Toxoplasma gondii TGGT1_247510, fructose-bisphospatase II [A0A125YGG2]

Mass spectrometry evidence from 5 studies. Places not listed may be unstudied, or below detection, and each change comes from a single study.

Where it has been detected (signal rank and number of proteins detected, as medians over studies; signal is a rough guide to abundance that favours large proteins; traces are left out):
  tachyzoites; no. 110 of 4400 (3 studies, 74 to 300)
  cultured cells; no. 180 of 2600 (1 study)

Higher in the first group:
  Toxoplasma gondii infection vs uninfected — cultured human cells — quantified only in infected (n=6)